**GSTF5, glutathione transferase in Glycine max**

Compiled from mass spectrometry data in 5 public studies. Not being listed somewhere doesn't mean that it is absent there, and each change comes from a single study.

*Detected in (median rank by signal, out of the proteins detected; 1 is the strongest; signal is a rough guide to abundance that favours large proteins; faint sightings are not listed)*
• seed	#340 of 3500 (1 study)
• root	#440 of 5500 (1 study)
• alternative protein food	#760 of 4300 (1 study)
• miso (microbial community with Glycine max)	#440 of 1200 (1 study)
• radicle	#1300 of 3100 (1 study)
• tofu	#890 of 1300 (1 study)